**Arl6ip5, PRA1 family protein in Mesocricetus auratus [A0A1U7QNG3]**

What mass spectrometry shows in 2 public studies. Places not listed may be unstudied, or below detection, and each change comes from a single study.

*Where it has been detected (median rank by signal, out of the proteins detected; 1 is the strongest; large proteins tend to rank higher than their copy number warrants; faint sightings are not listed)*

- BHK-21 cells	no. 490 of 7000 (1 study)
- inferior colliculus	no. 1200 of 5000 (1 study)

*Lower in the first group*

- hamster BHK-21 fibroblast cells | 4 °C cold exposure vs 37 °C | 1.4x (n=4)